Trypanosoma cruzi Tc00.1047053506125.20 (BAR domain-containing protein)

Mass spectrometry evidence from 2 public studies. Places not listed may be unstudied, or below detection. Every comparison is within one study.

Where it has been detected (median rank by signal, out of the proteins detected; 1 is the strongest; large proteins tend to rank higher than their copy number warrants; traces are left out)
* trypomastigotes  rank 550 of 3400 (1 study)
* cultured cells  rank 790 of 1900 (1 study)
* epimastigotes  rank 1600 of 7500 (1 study)
* cultured cells  rank 1000 of 1900 (1 study)
* amastigotes  rank 2100 of 4700 (1 study)